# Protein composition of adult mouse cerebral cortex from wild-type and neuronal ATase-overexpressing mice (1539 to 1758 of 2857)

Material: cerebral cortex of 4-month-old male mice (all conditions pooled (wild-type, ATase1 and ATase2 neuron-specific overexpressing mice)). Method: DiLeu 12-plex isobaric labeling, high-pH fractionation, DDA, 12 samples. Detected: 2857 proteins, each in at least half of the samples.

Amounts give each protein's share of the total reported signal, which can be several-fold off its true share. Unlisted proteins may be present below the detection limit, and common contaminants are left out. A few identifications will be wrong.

| symbol | accession | description | abundance (%) |
| --- | --- | --- | --- |
| Atp9a | O70228 | Probable phospholipid-transporting ATPase IIA | 0.017 |
| Cacnb3 | P54285 | Voltage-dependent L-type calcium channel subunit beta-3 | 0.017 |
| Slc2a1 | P17809 | Solute carrier family 2, facilitated glucose transporter member 1 | 0.017 |
| Mthfd1l | Q3V3R1 | Monofunctional C1-tetrahydrofolate synthase, mitochondrial | 0.017 |
| Hsdl1 | Q8BTX9 | Inactive hydroxysteroid dehydrogenase-like protein 1 | 0.017 |
| Smap1 | Q91VZ6 | Stromal membrane-associated protein 1 | 0.017 |
| Ruvbl1 | P60122 | RuvB-like 1 | 0.017 |
| Dlgap1 | Q9D415 | Disks large-associated protein 1 | 0.017 |
| Tmpo | Q61029 | Lamina-associated polypeptide 2, isoforms beta/delta/epsilon/gamma | 0.017 |
| Hapln4 | Q80WM4 | Hyaluronan and proteoglycan link protein 4 | 0.017 |
| Capn5 | O08688 | Calpain-5 | 0.017 |
| Gpcpd1 | Q8C0L9 | Glycerophosphocholine phosphodiesterase GPCPD1 | 0.017 |
| Sh3bgrl2 | Q8BG73 | SH3 domain-binding glutamic acid-rich-like protein 2 | 0.017 |
| Vipas39 | Q8BGQ1 | Spermatogenesis-defective protein 39 homolog | 0.017 |
| Tnks1bp1 | P58871 | 182 kDa tankyrase-1-binding protein | 0.017 |
| Anln | Q8K298 | Anillin | 0.017 |
| Ppa1 | Q9D819 | Inorganic pyrophosphatase | 0.017 |
| Avl9 | Q80U56 | Late secretory pathway protein AVL9 homolog | 0.017 |
| Mtch1 | Q791T5 | Mitochondrial carrier homolog 1 | 0.017 |
| Ppt1 | O88531 | Palmitoyl-protein thioesterase 1 | 0.017 |
| Suox | Q8R086 | Sulfite oxidase, mitochondrial | 0.017 |
| Kifbp | Q6ZPU9 | KIF-binding protein | 0.017 |
| Rabl6 | Q5U3K5 | Rab-like protein 6 | 0.017 |
| Rab11fip2 | G3XA57 | Rab11 family-interacting protein 2 | 0.017 |
| Lin7b | O88951 | Protein lin-7 homolog B | 0.017 |
| Alyref | O08583 | THO complex subunit 4 | 0.017 |
| Dctn4 | Q8CBY8 | Dynactin subunit 4 | 0.017 |
| Kras | P32883 | GTPase KRas | 0.017 |
| Gstt1 | Q64471 | Glutathione S-transferase theta-1 | 0.017 |
| Astn1 | Q61137 | Astrotactin-1 | 0.017 |
| Bcas3 | Q8CCN5 | BCAS3 microtubule associated cell migration factor | 0.017 |
| Ado | Q6PDY2 | 2-aminoethanethiol dioxygenase | 0.017 |
| Wipf3 | P0C7L0 | WAS/WASL-interacting protein family member 3 | 0.017 |
| Lyrm4 | Q8K215 | LYR motif-containing protein 4 | 0.017 |
| Cars1 | Q9ER72 | Cysteine--tRNA ligase, cytoplasmic | 0.017 |
| Fam171a2 | A2A699 | Protein FAM171A2 | 0.017 |
| Gsto1 | O09131 | Glutathione S-transferase omega-1 | 0.017 |
| F8a1 | Q00558 | 40-kDa huntingtin-associated protein | 0.017 |
| Acy1 | Q99JW2 | Aminoacylase-1 | 0.017 |
| Aifm3 | Q3TY86 | Apoptosis-inducing factor 3 | 0.017 |
| Ephx1 | Q9D379 | Epoxide hydrolase 1 | 0.017 |
| Ndufa1 | O35683 | NADH dehydrogenase [ubiquinone] 1 alpha subcomplex subunit 1 | 0.017 |
| Rnf214 | Q8BFU3 | RING finger protein 214 | 0.017 |
| Pafah1b3 | Q61205 | Platelet-activating factor acetylhydrolase IB subunit alpha1 | 0.017 |
| Ccsap | Q8QZT2 | Centriole, cilia and spindle-associated protein | 0.017 |
| Macroh2a1 | Q9QZQ8 | Core histone macro-H2A.1 | 0.017 |
| Birc6 | O88738 | Dual E2 ubiquitin-conjugating enzyme/E3 ubiquitin-protein ligase BIRC6 | 0.017 |
| Slc4a3 | P16283 | Anion exchange protein 3 | 0.017 |
| Tm9sf2 | P58021 | Transmembrane 9 superfamily member 2 | 0.017 |
| Tomm34 | Q9CYG7 | Mitochondrial import receptor subunit TOM34 | 0.016 |
| Chtop | Q9CY57 | Chromatin target of PRMT1 protein | 0.016 |
| Ndrg3 | Q9QYF9 | Protein NDRG3 | 0.016 |
| Ccdc85a | Q5SP85 | Coiled-coil domain-containing protein 85A | 0.016 |
| Ppp6c | Q9CQR6 | Serine/threonine-protein phosphatase 6 catalytic subunit | 0.016 |
| Rptor | Q8K4Q0 | Regulatory-associated protein of mTOR | 0.016 |
| Snx3 | O70492 | Sorting nexin-3 | 0.016 |
| Eif3h | Q91WK2 | Eukaryotic translation initiation factor 3 subunit H | 0.016 |
| Polr2e | Q80UW8 | DNA-directed RNA polymerases I, II, and III subunit RPABC1 | 0.016 |
| Xpo7 | Q9EPK7 | Exportin-7 | 0.016 |
| Alg2 | Q9DBE8 | Alpha-1,3/1,6-mannosyltransferase ALG2 | 0.016 |
| Mcts1 | Q9DB27 | Malignant T-cell-amplified sequence 1 | 0.016 |
| Specc1 | Q5SXY1 | Cytospin-B | 0.016 |
| Rpn1 | Q91YQ5 | Dolichyl-diphosphooligosaccharide--protein glycosyltransferase subunit 1 | 0.016 |
| Ndufa2 | Q9CQ75 | NADH dehydrogenase [ubiquinone] 1 alpha subcomplex subunit 2 | 0.016 |
| Rpl35a | O55142 | Large ribosomal subunit protein eL33 | 0.016 |
| Sorcs3 | Q8VI51 | VPS10 domain-containing receptor SorCS3 | 0.016 |
| Stx6 | Q9JKK1 | Syntaxin-6 | 0.016 |
| Nrip2 | Q9JHR9 | Nuclear receptor-interacting protein 2 | 0.016 |
| Ccdc93 | Q7TQK5 | Coiled-coil domain-containing protein 93 | 0.016 |
| Lrsam1 | Q80ZI6 | E3 ubiquitin-protein ligase LRSAM1 | 0.016 |
| Ppp1r11 | Q8K1L5 | E3 ubiquitin-protein ligase PPP1R11 | 0.016 |
| Timm44 | O35857 | Mitochondrial import inner membrane translocase subunit TIM44 | 0.016 |
| Qars1 | Q8BML9 | Glutamine--tRNA ligase | 0.016 |
| Esyt1 | Q3U7R1 | Extended synaptotagmin-1 | 0.016 |
| Rpl18a | P62717 | Large ribosomal subunit protein eL20 | 0.016 |
| Arhgap44 | Q5SSM3 | Rho GTPase-activating protein 44 | 0.016 |
| Numb | Q9QZS3 | Protein numb homolog | 0.016 |
| Slc44a1 | Q6X893 | Choline transporter-like protein 1 | 0.016 |
| H2bu2/H2bc26/H2bc21 | Q9D2U9 | H2B.U histone 2 | 0.016 |
| Osbpl6 | Q8BXR9 | Oxysterol-binding protein-related protein 6 | 0.016 |
| Pck2 | Q8BH04 | Phosphoenolpyruvate carboxykinase [GTP], mitochondrial | 0.016 |
| QNG1 | G3X8U3 | Queuosine 5'-phosphate N-glycosylase/hydrolase | 0.016 |
| Marchf5 | Q3KNM2 | E3 ubiquitin-protein ligase MARCHF5 | 0.016 |
| Slc39a6 | Q8C145 | Zinc transporter ZIP6 | 0.016 |
| Btf3l4 | Q9CQH7 | Transcription factor BTF3 homolog 4 | 0.016 |
| Arfgef1 | G3X9K3 | Brefeldin A-inhibited guanine nucleotide-exchange protein 1 | 0.016 |
| Agpat4 | Q8K4X7 | 1-acyl-sn-glycerol-3-phosphate acyltransferase delta | 0.016 |
| Tsc22d2 | E9Q7M2 | TSC22 domain family protein 2 | 0.016 |
| Exoc5 | Q3TPX4 | Exocyst complex component 5 | 0.016 |
| Ankrd28 | Q505D1 | Serine/threonine-protein phosphatase 6 regulatory ankyrin repeat subunit A | 0.016 |
| Ttyh3 | Q6P5F7 | Protein tweety homolog 3 | 0.016 |
| Gstm7/Gstm2 | Q80W21 | Glutathione S-transferase Mu 7 | 0.016 |
| Pdcd6 | P12815 | Programmed cell death protein 6 | 0.016 |
| Gabarapl2 | P60521 | Gamma-aminobutyric acid receptor-associated protein-like 2 | 0.016 |
| Gstm5 | P48774 | Glutathione S-transferase Mu 5 | 0.016 |
| Mettl26 | Q9DCS2 | Methyltransferase-like 26 | 0.016 |
| Eps15l1 | Q60902 | Epidermal growth factor receptor substrate 15-like 1 | 0.016 |
| Dync1i1 | O88485 | Cytoplasmic dynein 1 intermediate chain 1 | 0.016 |
| Ddc | O88533 | Aromatic-L-amino-acid decarboxylase | 0.016 |
| Tars1 | Q9D0R2 | Threonine--tRNA ligase 1, cytoplasmic | 0.016 |
| Ica1 | P97411 | Islet cell autoantigen 1 | 0.016 |
| Prxl2b | Q9DB60 | Prostamide/prostaglandin F synthase | 0.016 |
| C1qa | P98086 | Complement C1q subcomponent subunit A | 0.016 |
| Psmc5 | P62196 | 26S proteasome regulatory subunit 8 | 0.016 |
| Wdr82 | Q8BFQ4 | WD repeat-containing protein 82 | 0.016 |
| Nudt21 | Q9CQF3 | Cleavage and polyadenylation specificity factor subunit 5 | 0.016 |
| Cpox | P36552 | Oxygen-dependent coproporphyrinogen-III oxidase, mitochondrial | 0.016 |
| Scamp3 | O35609 | Secretory carrier-associated membrane protein 3 | 0.016 |
| Elfn2 | Q68FM6 | Protein phosphatase 1 regulatory subunit 29 | 0.016 |
| Apba1 | B2RUJ5 | Amyloid-beta A4 precursor protein-binding family A member 1 | 0.016 |
| Sec62 | Q8BU14 | Translocation protein SEC62 | 0.016 |
| Pdhx | Q8BKZ9 | Pyruvate dehydrogenase protein X component, mitochondrial | 0.016 |
| Gfra2 | O08842 | GDNF family receptor alpha-2 | 0.016 |
| Clstn1 | Q9EPL2 | Calsyntenin-1 | 0.016 |
| Ap1b1 | O35643 | AP-1 complex subunit beta-1 | 0.016 |
| Nadk2 | Q8C5H8 | NAD kinase 2, mitochondrial | 0.016 |
| Cryl1 | Q99KP3 | Lambda-crystallin homolog | 0.016 |
| Cbs | Q91WT9 | Cystathionine beta-synthase | 0.016 |
| Atp5f1e | P56382 | ATP synthase F(1) complex subunit epsilon, mitochondrial | 0.016 |
| Gosr2 | O35166 | Golgi SNAP receptor complex member 2 | 0.016 |
| Cacybp | Q9CXW3 | Calcyclin-binding protein | 0.016 |
| Serpinb6 | Q60854 | Serpin B6 | 0.016 |
| Csnk1d/Csnk1e | Q9DC28 | Casein kinase I isoform delta | 0.016 |
| Capza1 | P47753 | F-actin-capping protein subunit alpha-1 | 0.016 |
| Spr | Q64105 | Sepiapterin reductase | 0.016 |
| Eef1d | P57776 | Elongation factor 1-delta | 0.016 |
| Txndc12 | Q9CQU0 | Thioredoxin domain-containing protein 12 | 0.015 |
| Lactb | Q9EP89 | Serine beta-lactamase-like protein LACTB, mitochondrial | 0.015 |
| Tomm40l | Q9CZR3 | Mitochondrial import receptor subunit TOM40B | 0.015 |
| Necab2 | Q91ZP9 | N-terminal EF-hand calcium-binding protein 2 | 0.015 |
| Dnm2 | P39054 | Dynamin-2 | 0.015 |
| Gmpr2 | Q99L27 | GMP reductase 2 | 0.015 |
| Padi2 | Q08642 | Protein-arginine deiminase type-2 | 0.015 |
| Tollip | Q9QZ06 | Toll-interacting protein | 0.015 |
| Eci1 | P42125 | Enoyl-CoA delta isomerase 1, mitochondrial | 0.015 |
| Rbbp7 | Q60973 | Histone-binding protein RBBP7 | 0.015 |
| Smarce1 | O54941 | SWI/SNF-related matrix-associated actin-dependent regulator of chromatin subfamily E member 1 | 0.015 |
| Gfm1 | Q8K0D5 | Elongation factor G, mitochondrial | 0.015 |
| Pip4k2b | Q80XI4 | Phosphatidylinositol 5-phosphate 4-kinase type-2 beta | 0.015 |
| Nedd4 | P46935 | E3 ubiquitin-protein ligase NEDD4 | 0.015 |
| Carmil2 | Q3V3V9 | Capping protein, Arp2/3 and myosin-I linker protein 2 | 0.015 |
| Nop56 | Q9D6Z1 | Nucleolar protein 56 | 0.015 |
| Tbcd | Q8BYA0 | Tubulin-specific chaperone D | 0.015 |
| Gga3 | Q8BMI3 | ADP-ribosylation factor-binding protein GGA3 | 0.015 |
| Exoc6b | A6H5Z3 | Exocyst complex component 6B | 0.015 |
| Mrps27 | Q8BK72 | Small ribosomal subunit protein mS27 | 0.015 |
| Asl | Q91YI0 | Argininosuccinate lyase | 0.015 |
| Pura | P42669 | Transcriptional activator protein Pur-alpha | 0.015 |
| Cend1 | Q9JKC6 | Cell cycle exit and neuronal differentiation protein 1 | 0.015 |
| Celf1 | P28659 | CUGBP Elav-like family member 1 | 0.015 |
| Gars1 | Q9CZD3 | Glycine--tRNA ligase | 0.015 |
| Stmn3 | O70166 | Stathmin-3 | 0.015 |
| Ckap4 | Q8BMK4 | Cytoskeleton-associated protein 4 | 0.015 |
| Rps19 | Q9CZX8 | Small ribosomal subunit protein eS19 | 0.015 |
| Ptgfrn | Q9WV91 | Prostaglandin F2 receptor negative regulator | 0.015 |
| Rnf14 | Q9JI90 | E3 ubiquitin-protein ligase RNF14 | 0.015 |
| Sncb | Q91ZZ3 | Beta-synuclein | 0.015 |
| Pigt | Q8BXQ2 | GPI-anchor transamidase component PIGT | 0.015 |
| Mrtfb | P59759 | Myocardin-related transcription factor B | 0.015 |
| Hacd3 | Q8K2C9 | Very-long-chain (3R)-3-hydroxyacyl-CoA dehydratase 3 | 0.015 |
| Apc | Q61315 | Adenomatous polyposis coli protein | 0.015 |
| Ythdf1 | P59326 | YTH domain-containing family protein 1 | 0.015 |
| Kif1b | Q60575 | Kinesin-like protein KIF1B | 0.015 |
| Wasl | Q91YD9 | Actin nucleation-promoting factor WASL | 0.015 |
| Macroh2a2 | Q8CCK0 | Core histone macro-H2A.2 | 0.015 |
| Gabbr1 | Q9WV18 | Gamma-aminobutyric acid type B receptor subunit 1 | 0.015 |
| Slc30a9 | Q5IRJ6 | Proton-coupled zinc antiporter SLC30A9, mitochondrial | 0.015 |
| Clip3 | B9EHT4 | CAP-Gly domain-containing linker protein 3 | 0.015 |
| Pdpk1 | Q9Z2A0 | 3-phosphoinositide-dependent protein kinase 1 | 0.015 |
| Prpf6 | Q91YR7 | Pre-mRNA-processing factor 6 | 0.015 |
| Hibadh | Q99L13 | 3-hydroxyisobutyrate dehydrogenase, mitochondrial | 0.015 |
| Lin7c | O88952 | Protein lin-7 homolog C | 0.015 |
| Syt7 | Q9R0N7 | Synaptotagmin-7 | 0.015 |
| Lrrc4b | P0C192 | Leucine-rich repeat-containing protein 4B | 0.015 |
| Dock7 | Q8R1A4 | Dedicator of cytokinesis protein 7 | 0.015 |
| Arfgef3 | Q3UGY8 | Brefeldin A-inhibited guanine nucleotide-exchange protein 3 | 0.015 |
| Marcks | P26645 | Myristoylated alanine-rich C-kinase substrate | 0.015 |
| Prpf19 | Q99KP6 | Pre-mRNA-processing factor 19 | 0.015 |
| Vps50 | Q8CI71 | Syndetin | 0.015 |
| Arcn1 | Q5XJY5 | Coatomer subunit delta | 0.015 |
| Polr2i | P60898 | DNA-directed RNA polymerase II subunit RPB9 | 0.015 |
| Mrpl28 | Q9D1B9 | Large ribosomal subunit protein bL28m | 0.015 |
| Psmd7 | P26516 | 26S proteasome non-ATPase regulatory subunit 7 | 0.015 |
| Get3 | O54984 | ATPase GET3 | 0.015 |
| Sparc | P07214 | SPARC | 0.015 |
| Srm | Q64674 | Spermidine synthase | 0.015 |
| Chordc1 | Q9D1P4 | Cysteine and histidine-rich domain-containing protein 1 | 0.015 |
| Prdx3 | P20108 | Thioredoxin-dependent peroxide reductase, mitochondrial | 0.015 |
| Bmpr2 | O35607 | Bone morphogenetic protein receptor type-2 | 0.015 |
| Nup210 | Q9QY81 | Nuclear pore membrane glycoprotein 210 | 0.015 |
| Atrn | Q9WU60 | Attractin | 0.015 |
| Acbd3 | Q8BMP6 | Golgi resident protein GCP60 | 0.015 |
| Mff | Q6PCP5 | Mitochondrial fission factor | 0.015 |
| Ranbp2 | Q9ERU9 | E3 SUMO-protein ligase RanBP2 | 0.015 |
| Pnn | O35691 | Pinin | 0.015 |
| Clic4 | Q9QYB1 | Chloride intracellular channel protein 4 | 0.015 |
| Hars1 | Q61035 | Histidine--tRNA ligase, cytoplasmic | 0.015 |
| Nol3 | Q9D1X0 | Nucleolar protein 3 | 0.015 |
| Sec22b | O08547 | Vesicle-trafficking protein SEC22b | 0.015 |
| Pdia6 | Q922R8 | Protein disulfide-isomerase A6 | 0.015 |
| Lgi3 | Q8K406 | Leucine-rich repeat LGI family member 3 | 0.015 |
| Atp6ap1 | Q9R1Q9 | V-type proton ATPase subunit S1 | 0.014 |
| Acaca/Acacb | Q5SWU9 | Acetyl-CoA carboxylase 1 | 0.014 |
| Ncl | P09405 | Nucleolin | 0.014 |
| Pdzd11 | Q9CZG9 | PDZ domain-containing protein 11 | 0.014 |
| Mark3 | Q03141 | MAP/microtubule affinity-regulating kinase 3 | 0.014 |
| Mlf2 | Q99KX1 | Myeloid leukemia factor 2 | 0.014 |
| Rbck1 | Q9WUB0 | RanBP-type and C3HC4-type zinc finger-containing protein 1 | 0.014 |
| Glrx3 | Q9CQM9 | Glutaredoxin-3 | 0.014 |
| Psap | Q61207 | Prosaposin | 0.014 |
| Lnpep | Q8C129 | Leucyl-cystinyl aminopeptidase | 0.014 |
| Cox5a | P12787 | Cytochrome c oxidase subunit 5A, mitochondrial | 0.014 |
| Cx3cl1 | O35188 | Fractalkine | 0.014 |
| Nisch | Q80TM9 | Nischarin | 0.014 |
| Ethe1 | Q9DCM0 | Persulfide dioxygenase ETHE1, mitochondrial | 0.014 |
| Emc8 | O70378 | ER membrane protein complex subunit 8 | 0.014 |
| Dhx15 | O35286 | ATP-dependent RNA helicase DHX15 | 0.014 |
| Hip1 | Q8VD75 | Huntingtin-interacting protein 1 | 0.014 |
| Jcad | Q5DTX6 | Junctional cadherin 5-associated protein | 0.014 |
| Cad | B2RQC6 | Multifunctional protein CAD | 0.014 |